## Homo sapiens HNRNPK, Heterogeneous nuclear ribonucleoprotein K [P61978] (entries 1 to 251 of 1507)

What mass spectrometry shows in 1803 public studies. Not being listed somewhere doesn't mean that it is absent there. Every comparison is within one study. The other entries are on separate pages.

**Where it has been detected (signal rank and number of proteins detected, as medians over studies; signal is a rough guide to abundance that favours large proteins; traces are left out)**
• B-ALL cells | #3 of 1800 (1 study)
• aortic smooth muscle cells | #9 of 5300 (1 study)
• ventricular zone | #7 of 2600 (1 study)
• medulloblastoma | #18 of 7700 (2 studies, 11 to 24)
• Flp-In 293 cells | #18 of 7700 (1 study)
• KYSE-270 cells | #20 of 8300 (1 study)
• iPSC-derived neural stem cells | #9 of 1500 (1 study)
• Ewing sarcoma cells | #20 of 7300 (1 study)
• T-REx-293 cells | #20 of 7100 (2 studies, 8 to 33)
• neural progenitor cells | #17 of 4700 (4 studies, 7 to 27)
• neural stem cell spheroids | #13 of 2600 (1 study)
• PSN1 cells | #24 of 8900 (1 study)
• iPSC-derived podocytes | #15 of 3400 (1 study)
• D283 Med cells | #26 of 9600 (1 study)
• cortical plate | #14 of 2600 (1 study)
• iPSC-derived neural stem cells (Homo sapiens with Dengue virus) | #11 of 1500 (1 study)
• iPSC-derived neural stem cells (Homo sapiens with Zika virus) | #11 of 1500 (1 study)
• chronic lymphocytic leukemia cells | #18 of 3800 (3 studies, 14 to 21)
• HPB-ALL cells | #17 of 3200 (1 study)
• peripheral blood leukemia cells | #23 of 5600 (3 studies, 23 to 46)
• AML blasts | #24 of 5800 (2 studies, 6 to 42)
• Flp-In T-REx 293 cells | #29 of 8300 (1 study)
• medulloblastoma tumor | #29 of 8300 (1 study)
• LP-1 cells | #30 of 8100 (1 study)
• A2780 cells | #26 of 6100 (4 studies, 19 to 95)
• OPM-2 cells | #31 of 8100 (1 study)
• 1321N1 cells | #36 of 11000 (1 study)
• stem cell-derived cerebral organoids | #26 of 5600 (1 study)
• iPSC-derived cardiomyocyte differentiation culture | #23 of 4400 (1 study)
• KG-1a cells | #27 of 6000 (1 study)
• RS4;11 cells | #27 of 5800 (1 study)
• SK-N-BE(2) cells (Homo sapiens with Human alphaherpesvirus 3) | #27 of 5600 (1 study)
• kidney organoids | #22 of 3800 (2 studies, 20 to 25)
• iPS cells | #21 of 3400 (5 studies, 15 to 73)
• peripheral blood AML blasts | #27 of 5500 (1 study)
• OCI-AML5 cells | #28 of 5900 (1 study)
• H9 embryonic stem cells | #25 of 4600 (1 study)
• cancer cell lines | #31 of 6900 (2 studies, 22 to 40)
• Huh7 xenograft tumor (Homo sapiens with Mus musculus) | #25 of 4400 (1 study)
• PeTa cells | #23 of 3700 (1 study)
• KBM-7 cells | #34 of 7500 (1 study)
• LS180 cells | #41 of 11000 (1 study)
• HMC3 cells | #36 of 8100 (2 studies, 12 to 59)
• KARPAS-45 cells | #23 of 3400 (1 study)
• WaGa cells (Homo sapiens with Merkel cell polyomavirus) | #26 of 4200 (1 study)
• JeKo-1 cells | #30 of 5500 (1 study)
• differentiated neurons | #23 of 3200 (1 study)
• mobilized peripheral blood CD34+ cells | #37 of 8300 (1 study)
• HEL92.1.7 cells | #31 of 5800 (1 study)
• OCI-AML2 cells | #32 of 6100 (1 study)
• MD55A3 cells | #36 of 7700 (1 study)
• HEK293 Flp-In cells | #38 of 8400 (1 study)
• 1411H cells | #19 of 2100 (1 study)
• ALL-SIL cells | #24 of 3300 (1 study)
• NLF cells | #25 of 3600 (1 study)
• CD34+ hematopoietic stem/progenitor cells | #35 of 7000 (1 study)
• TT cells | #38 of 8100 (1 study)
• KG-1 cells | #33 of 6000 (1 study)
• Mono-Mac-6 cells | #33 of 6000 (1 study)
• iPSC-derived endothelial cells | #35 of 6700 (1 study)
• HEK293T cells (Homo sapiens with Severe acute respiratory syndrome coronavirus 2) | #31 of 5200 (1 study)
• SET-2 cells | #33 of 5900 (1 study)
• memory T cells | #32 of 5500 (1 study)
• LOUCY cells | #26 of 3600 (1 study)
• Burkitt lymphoma tumor | #30 of 4900 (1 study)
• neuroepithelial stem cells | #25 of 3200 (1 study)
• SH-SY5Y cells | #37 of 7100 (16 studies, middle half 30 to 57)
• leukemic stem/progenitor cells | #39 of 7800 (1 study)
• iPSC-derived midbrain progenitor cells | #36 of 6700 (1 study)
• pancreatic neuroendocrine neoplasm | #37 of 7000 (1 study)
• GP2d cells | #35 of 6200 (1 study)
• MDA-MB-436 cells | #18 of 1600 (1 study)
• SIG-M5 cells | #34 of 5800 (1 study)
• SCaBER cells | #33 of 5400 (1 study)
• SU.86.86 cells | #40 of 7900 (1 study)
• SD-1 cells | #34 of 5700 (1 study)
• PLB-985 cells | #35 of 5900 (1 study)
• NT2-D1 cells | #32 of 4800 (1 study)
• NBL-S cells | #29 of 3900 (1 study)
• mammary xenograft tumor (Homo sapiens with Mus musculus) | #42 of 8100 (1 study)
• MM6 cells | #36 of 5900 (1 study)
• induced neurons | #36 of 5900 (5 studies, 24 to 130)
• iPSC-derived neural cells | #43 of 8300 (1 study)
• dentate gyrus | #33 of 4900 (1 study)
• induced pluripotent stem cells | #40 of 7000 (20 studies, middle half 25 to 62)
• QBI-293 cells | #40 of 7000 (1 study)
• embryonic stem cells | #41 of 7100 (6 studies, 4 to 140)
• BeWo b30 cells | #31 of 4000 (1 study)
• pluripotent stem cells | #37 of 5600 (1 study)
• SeAx cells | #29 of 3500 (1 study)
• OV231 cells | #42 of 7200 (1 study)
• iPSC-derived cardiac cells | #41 of 6800 (1 study)
• CHLA-266 cells | #26 of 2700 (1 study)
• CCRF-CEM cells | #30 of 3600 (1 study)
• H460 cells | #34 of 4800 (2 studies, 32 to 37)
• CD34+ bone marrow cells | #32 of 4100 (1 study)
• naive T cells | #37 of 5400 (1 study)
• GAMG cells | #41 of 6600 (1 study)
• SW1463 cells | #47 of 8600 (1 study)
• iPSC-derived neurons | #42 of 6800 (6 studies, 24 to 150)
• neural stem cells | #47 of 8400 (2 studies, 6 to 88)
• HEK293T cells | #36 of 4900 (49 studies, middle half 25 to 61)
• MelJuSo cells | #36 of 5000 (2 studies, 23 to 50)
• pluripotent stem cell-derived neurons | #33 of 4100 (1 study)
• DAOY cells | #40 of 5900 (2 studies, 24 to 56)
• P12-ICHIKAWA cells | #30 of 3300 (1 study)
• NALM-6 cells | #47 of 8100 (1 study)
• LS174T cells | #36 of 4700 (2 studies, 33 to 39)
• COR-L24 cells | #49 of 8500 (1 study)
• A375 cells | #40 of 5600 (16 studies, middle half 25 to 56)
• Kasumi-1 cells | #38 of 5000 (2 studies, 36 to 40)
• HAP1 cells | #45 of 7100 (11 studies, middle half 36 to 80)
• ML-2 cells | #41 of 5800 (1 study)
• U-937 cells | #40 of 5400 (6 studies, 10 to 100)
• AC16 cells | #44 of 6500 (2 studies, 29 to 58)
• PL-21 cells | #41 of 5700 (1 study)
• A375R cells | #41 of 5600 (1 study)
• SW48 cells | #32 of 3400 (1 study)
• IMR-32 cells | #31 of 3200 (1 study)
• adrenal gland | #44 of 6300 (3 studies, 36 to 170)
• iPSC-derived dopaminergic neurons | #52 of 8800 (1 study)
• 451Lu cells | #35 of 4000 (1 study)
• MKL-1 cells (Homo sapiens with Merkel cell polyomavirus) | #35 of 3900 (1 study)
• HEK293A cells | #37 of 4400 (1 study)
• K562 cells | #43 of 5900 (24 studies, middle half 29 to 67)
• UT-7 cells | #43 of 5900 (1 study)
• HEK293 cells | #41 of 5300 (52 studies, middle half 29 to 67)
• Huh7 cells (Homo sapiens with SARS coronavirus) | #46 of 6500 (1 study)
• EBC-1 cells | #40 of 5000 (2 studies, 22 to 59)
• VCaP cells | #46 of 6300 (2 studies, 26 to 65)
• EGI-1 cells | #44 of 5800 (1 study)
• peripheral blood leukocytes | #37 of 4100 (1 study)
• MOLT-4 cells | #44 of 5600 (2 studies, 23 to 64)
• Expi293F cells | #34 of 3400 (1 study)
• EOL-1 cells | #45 of 5900 (1 study)
• endometrium | #37 of 4000 (1 study)
• HSB-2 cells | #34 of 3300 (1 study)
• MEG-01 cells | #50 of 7300 (2 studies, 39 to 62)
• SK-N-SH cells (Homo sapiens with Japanese encephalitis virus) | #34 of 3200 (1 study)
• ME-1 cells | #46 of 5800 (1 study)
• DKFZ-BT66 cells | #46 of 5700 (1 study)
• SK-N-SH cells | #35 of 3300 (1 study)
• naive B cells | #35 of 3300 (2 studies, 32 to 38)
• Ramos cells | #41 of 4500 (5 studies, 32 to 98)
• ERα-CALUX cells | #42 of 4700 (1 study)
• DKFZ-BT40 cells | #46 of 5600 (1 study)
• colon cancer cells | #48 of 6100 (1 study)
• colorectal adenoma | #44 of 5200 (2 studies, 39 to 50)
• SKM-1 cells | #48 of 6000 (1 study)
• Mast97 cells | #58 of 8700 (1 study)
• T cells | #38 of 3700 (7 studies, 31 to 98)
• MOLT-16 cells | #36 of 3400 (1 study)
• trophectoderm-like cells | #58 of 8600 (1 study)
• 143B cells | #42 of 4500 (1 study)
• EA.hy926 cells | #56 of 7900 (2 studies, 47 to 64)
• OCI-AML3 cells | #44 of 5100 (2 studies, 34 to 55)
• SW620 cells | #44 of 5000 (6 studies, 20 to 190)
• RH36 cells | #41 of 4300 (1 study)
• Huh7 cells | #51 of 6500 (14 studies, middle half 40 to 70)
• HD-MB03 cells | #42 of 4300 (2 studies, 40 to 43)
• glioma stem cells | #53 of 7000 (3 studies, 30 to 220)
• 293T cells (Homo sapiens with Severe acute respiratory syndrome coronavirus 2) | #55 of 7600 (1 study)
• MAST109 cells | #59 of 8700 (1 study)
• DLD-1 cells | #39 of 3800 (9 studies, middle half 25 to 46)
• thymus | #35 of 3100 (1 study)
• 293T cells | #46 of 5400 (2 studies, 37 to 56)
• HEL cells | #47 of 5500 (1 study)
• SK-N-SH cells (Homo sapiens with West Nile virus) | #36 of 3200 (1 study)
• diffuse intrinsic pontine glioma cells | #33 of 2600 (1 study)
• U1 cells (Homo sapiens with Human immunodeficiency virus 1) | #52 of 6400 (1 study)
• HUVEC-CS cells | #50 of 5900 (1 study)
• Huh-7 Lunet cells | #34 of 2700 (1 study)
• THP-1 cells (Homo sapiens with Semliki Forest virus) | #46 of 4900 (1 study)
• CD4+ T cells | #34 of 2700 (5 studies, 18 to 78)
• Jurkat cells | #46 of 5000 (20 studies, middle half 40 to 59)
• jejunal enteroids | #54 of 6700 (1 study)
• OV81.2 cells | #56 of 7200 (1 study)
• BJ-5ta cells | #53 of 6400 (1 study)
• WM-266-4 cells | #33 of 2500 (1 study)
• embryo | #23 of 1200 (1 study)
• spleen | #38 of 3200 (1 study)
• tumor pericytes | #50 of 5600 (1 study)
• prostate cancer cells | #46 of 4500 (4 studies, 17 to 94)
• activated CD4+ T cells | #40 of 3400 (1 study)
• HGEK-16 gingival keratinocytes | #38 of 3100 (1 study)
• NT2 cells | #54 of 6100 (2 studies, 49 to 58)
• HSMM-C3 cells | #44 of 4100 (1 study)
• SK-MEL-2 cells | #62 of 8000 (1 study)
• PEO1 cells | #55 of 6300 (1 study)
• T-ALL cells | #48 of 4800 (2 studies, 30 to 66)
• MIA PaCa-2 cells | #49 of 5000 (12 studies, middle half 38 to 72)
• induced regulatory T cells | #41 of 3500 (1 study)
• SCC13 cells | #46 of 4400 (1 study)
• BEAS-2B cells | #35 of 2500 (3 studies, 31 to 79)
• 22Rv1 cells | #50 of 5000 (8 studies, middle half 36 to 62)
• HCT-15 cells | #54 of 5900 (2 studies, 28 to 80)
• skin-derived mast cells | #45 of 4100 (1 study)
• BLM cells | #62 of 7700 (1 study)
• Merkel cell carcinoma xenograft tumor (Homo sapiens with Mus musculus) | #73 of 11000 (1 study)
• AML cells | #54 of 5800 (4 studies, 18 to 200)
• H1688 cells | #33 of 2200 (1 study)
• pancreatic cancer cell lines | #42 of 3500 (1 study)
• LM3 cells | #52 of 5300 (1 study)
• brain microvascular endothelial cells | #50 of 4900 (5 studies, 43 to 59)
• SNU-387 cells | #57 of 6300 (2 studies, 56 to 58)
• Ewing sarcoma xenograft tumors (Homo sapiens with Mus musculus) | #54 of 5600 (1 study)
• prostate tumor xenograft | #28 of 1500 (1 study)
• THP-1 cells (Homo sapiens with Mycobacterium marinum) | #40 of 3100 (1 study)
• brain endothelial cells | #67 of 8500 (1 study)
• HK-2 cells | #50 of 4600 (2 studies, 43 to 56)
• glioblastoma stem cells | #40 of 2900 (2 studies, 31 to 48)
• LNCaP cells | #52 of 5000 (8 studies, middle half 40 to 130)
• stem cell-derived islets | #50 of 4700 (1 study)
• SK-BR-3 cells | #55 of 5600 (3 studies, 48 to 150)
• SK-MEL-147 cells | #66 of 8000 (1 study)
• H4 cells | #53 of 5100 (1 study)
• Panc 10.05 cells | #55 of 5500 (1 study)
• SUM159PT cells | #56 of 5600 (6 studies, 19 to 110)
• ACH-3P cells | #38 of 2600 (1 study)
• ovarian tumor | #64 of 7300 (3 studies, 44 to 110)
• cortical organoids | #52 of 4800 (5 studies, 15 to 110)
• RKO cells | #52 of 4700 (8 studies, middle half 40 to 60)
• HCT116 cells | #54 of 5100 (34 studies, middle half 38 to 98)
• RT-112 cells | #38 of 2600 (2 studies, 31 to 45)
• HBLAK cells | #37 of 2400 (1 study)
• cortical neurons | #35 of 2200 (1 study)
• endothelial colony forming cells | #69 of 8300 (1 study)
• lentoid bodies | #71 of 8700 (1 study)
• NB1 cells | #70 of 8300 (2 studies, 64 to 75)
• HT-1080 cells | #54 of 5000 (5 studies, 23 to 110)
• MDA-MB-468 cells | #57 of 5600 (5 studies, 49 to 100)
• acute myeloid leukemia cells | #50 of 4300 (1 study)
• BT-474 cells | #58 of 5800 (4 studies, 28 to 110)
• LS1034 cells | #68 of 7900 (1 study)
• HepAD38 cells | #51 of 4400 (1 study)
• teratoma | #45 of 3400 (1 study)
• KCNR cells | #72 of 8700 (1 study)
• TIG-3 cells | #63 of 6700 (1 study)
• lymphoblastoid cells | #46 of 3600 (2 studies, 37 to 56)
• THP-1 cells | #52 of 4400 (20 studies, middle half 39 to 79)
• LN-18 cells | #37 of 2300 (1 study)
• TEX cells | #64 of 6800 (1 study)
• SKOV3-IP1 cells | #62 of 6300 (1 study)
• lymphoma cell lines | #75 of 9100 (1 study)
• gastric cancer cell lines | #68 of 7500 (1 study)
• liver sinusoidal endothelial cells | #65 of 6800 (1 study)
• brain organoids (Homo sapiens with Oropouche virus) | #57 of 5200 (1 study)
• umbilical cord blood | #37 of 2200 (1 study)
• RCC4 cells | #63 of 6300 (1 study)
• peripheral blood mononuclear cells | #61 of 5900 (5 studies, 25 to 350)
• Capan-2 cells | #39 of 2400 (3 studies, 36 to 67)